== Glomerular proteins in human dense deposit disease versus C3 glomerulonephritis biopsies ==

Laser-microdissected glomeruli from formalin-fixed kidney biopsies of people with dense deposit disease were compared with those from people with C3 glomerulonephritis. Both are C3 glomerulopathies caused by dysregulation of the alternative complement pathway and show strong glomerular C3 staining. Only in dense deposit disease do the deposits along the glomerular basement membrane appear electron-dense, and the comparison asks what makes them so.

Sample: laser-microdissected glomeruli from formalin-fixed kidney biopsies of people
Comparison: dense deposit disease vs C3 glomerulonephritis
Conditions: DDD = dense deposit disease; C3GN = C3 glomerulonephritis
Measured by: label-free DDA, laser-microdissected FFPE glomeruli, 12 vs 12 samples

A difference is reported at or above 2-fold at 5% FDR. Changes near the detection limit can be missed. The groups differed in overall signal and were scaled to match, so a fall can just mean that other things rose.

Of 2561 proteins compared, 9 were higher and none lower in “DDD” than in “C3GN”.

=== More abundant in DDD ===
APOB – Apolipoprotein B-100; 5.1×, q=0.03
APOA5 – Apolipoprotein A-V; 4.8×, q=0.02
SPP2 – Secreted phosphoprotein 24; 4.3×, q=0.04
C5 – Complement C5; 2.9×, q=0.04
C8G – Complement component C8 gamma chain; 2.8×, q=0.02
C8B – Complement component C8 beta chain; 2.7×, q=0.02
APOE – Apolipoprotein E; 2.6×, q=0.02
HTRA1 – Serine protease HTRA1; 2.6×, q=0.02
C6 – Complement component C6; 2.5×, q=0.03

Apolipoproteins B-100, A-V and E and the terminal complement components C5, C6, C8β and C8γ are higher in dense deposit disease. Lipoproteins and the membrane attack pathway are therefore candidate constituents of the dense deposits. Each sample comes from a different patient, so differences between individuals add noise, and some C3 glomerulonephritis cases partly resemble the dense deposit pattern.